## Probable ClpA/B protease ATP binding subunit (PA0459) in Pseudomonas aeruginosa

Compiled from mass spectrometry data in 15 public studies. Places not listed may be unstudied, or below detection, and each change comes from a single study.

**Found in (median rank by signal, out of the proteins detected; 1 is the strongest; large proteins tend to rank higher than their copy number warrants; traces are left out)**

- cultured cells [#320 of 2800 (10 studies, middle half 66 to 460)]
- cultured cells (Pseudomonas aeruginosa with Pseudomonas phage WCHPA-P1) [#600 of 3400 (1 study)]
- cultured cells (Pseudomonas aeruginosa with Pseudomonas phage phiKZ) [#610 of 3000 (2 studies, 250 to 960)]
- intracellular in epithelial cells (Pseudomonas aeruginosa with Homo sapiens) [#2500 of 4200 (1 study)]

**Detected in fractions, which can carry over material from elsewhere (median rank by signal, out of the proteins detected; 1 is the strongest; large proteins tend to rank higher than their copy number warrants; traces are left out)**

- cultured cells, cell surface [#30 of 930 (1 study)]
- cultured cells, extracellular vesicles [#440 of 1800 (1 study)]

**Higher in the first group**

- Pseudomonas aeruginosa clinical isolate LESB58 grown in cation-adjusted Mueller-Hinton broth; hydrogen peroxide (2 h) vs untreated 2 h control: 1.9× (n=4)
- Pseudomonas aeruginosa clinical isolate LESlike1 grown in cation-adjusted Mueller-Hinton broth; hydrogen peroxide (2 h) vs untreated 2 h control: 1.6× (n=4)

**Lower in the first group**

- Pseudomonas aeruginosa cultured in LB medium to early stationary phase; oxaborole-resistant mutant 10 vs wild type: 1.7× (n=4)
- Pseudomonas aeruginosa cultured in LB medium to early stationary phase; oxaborole-resistant mutant 11 vs wild type: 1.7× (n=4)